CAMK2N1 – Calcium/calmodulin-dependent protein kinase II inhibitor 1 in Homo sapiens

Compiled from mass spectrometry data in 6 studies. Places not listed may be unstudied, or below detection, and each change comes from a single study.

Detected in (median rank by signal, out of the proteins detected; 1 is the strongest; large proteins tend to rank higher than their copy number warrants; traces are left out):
  mammary xenograft tumor (Homo sapiens with Mus musculus)	#3400 of 8100 (1 study)
  colon organoids	#3500 of 6800 (1 study)

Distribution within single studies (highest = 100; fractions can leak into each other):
  HCC1954 cells 100, MCF7 cells 66, HCC70 cells 49, SK-BR-3 cells 46, down to BT-549 cells 12
  REH cells 100, 697 cells 37, NALM-16 cells 23, CCRF-CEM cells 22, down to CCRF-SB cells 7

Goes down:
  gefitinib (24 h) vs untreated, both with control siRNA [human A431 epidermoid carcinoma cells]: 1.4x (n=3)
  gefitinib (48 h) vs untreated, both with control siRNA [human A431 epidermoid carcinoma cells]: 1.8x (n=3)
  gefitinib (48 h) vs untreated, both with BCL6 siRNA [human A431 epidermoid carcinoma cells]: 1.8x (n=3)
  elesclomol with CuCl2 vs vehicle (DMSO) [human HT-1080 fibrosarcoma cells]: 2x (n=3)
  RSL3 vs vehicle (DMSO) [human HT-1080 fibrosarcoma cells]: 1.5x (n=3)